## TG 23:0_18:1_20:1

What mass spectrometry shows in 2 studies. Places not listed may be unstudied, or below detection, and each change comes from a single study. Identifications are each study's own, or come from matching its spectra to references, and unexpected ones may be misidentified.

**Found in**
* adrenal gland (Mus musculus) | 1 study
* brown adipose tissue (Mus musculus) | 1 study
* lung airways (Mus musculus) | 1 study

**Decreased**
* microdissected lung airways of adult male BALB/c mice | house dust mite sensitization vs saline, filtered air | 1.5x (n=8)